**Escherichia coli modE, DNA-binding transcriptional dual regulator ModE [P0A9G8]**

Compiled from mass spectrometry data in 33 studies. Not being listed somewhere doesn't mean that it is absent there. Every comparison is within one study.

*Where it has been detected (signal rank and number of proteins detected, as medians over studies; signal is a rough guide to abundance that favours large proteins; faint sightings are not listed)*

cultured cells (Escherichia coli with Escherichia virus T7) | rank 890 of 2700 (1 study)
biofilm | rank 1100 of 2400 (1 study)
cultured cells | rank 1100 of 2000 (29 studies, middle half 970 to 1200)
cultured cells (Escherichia coli with Escherichia phage hildybeyeler) | rank 1400 of 2400 (1 study)

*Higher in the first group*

sdsR deletion vs wild type, in Escherichia coli K-12 MG1655 cells grown in Gutnick minimal medium and nitrogen-starved for 24 h: 1.3-fold (n=3)
hfq deletion vs wild type, in Escherichia coli K-12 MG1655 cells grown in Gutnick minimal medium and nitrogen-starved for 24 h: 1.6-fold (n=3)